Title: CALU – Calumenin, Canis lupus

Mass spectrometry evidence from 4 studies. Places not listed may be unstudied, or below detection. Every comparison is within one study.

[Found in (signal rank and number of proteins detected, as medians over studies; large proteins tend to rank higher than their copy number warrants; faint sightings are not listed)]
• endothelial colony-forming cells  #220 of 7200 (1 study)

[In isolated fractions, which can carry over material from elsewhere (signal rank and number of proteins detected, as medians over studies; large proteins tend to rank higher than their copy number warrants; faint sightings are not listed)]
• adipose-derived mesenchymal stem cells, culture medium  #79 of 580 (2 studies, 73 to 85)

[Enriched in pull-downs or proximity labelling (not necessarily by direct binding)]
• claudin 10b pull-down vs GFP alone, in anti-GFP pull-downs from MDCK-C7 cells expressing tagged human claudins or GFP: 3x (n=4)